**PF3D7_1107500 (Prefoldin, putative), Plasmodium falciparum [Q8IIS7]**

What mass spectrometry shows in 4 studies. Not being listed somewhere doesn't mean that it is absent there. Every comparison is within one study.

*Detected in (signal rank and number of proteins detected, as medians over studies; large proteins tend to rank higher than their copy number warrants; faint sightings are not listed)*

- asexual blood stage (Plasmodium falciparum with Homo sapiens) | no. 2300 of 5900 (1 study)
- cultured cells | no. 2200 of 3800 (2 studies, 2000 to 2400)

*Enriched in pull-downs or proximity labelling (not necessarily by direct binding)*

- PfSAMS-GFP-BirA pull-down vs wild-type NF54 control pull-down [streptavidin pull-downs from schizont-stage Plasmodium falciparum NF54 parasites cultured in human erythrocytes]: quantified only in PfSAMS BioID (n=3)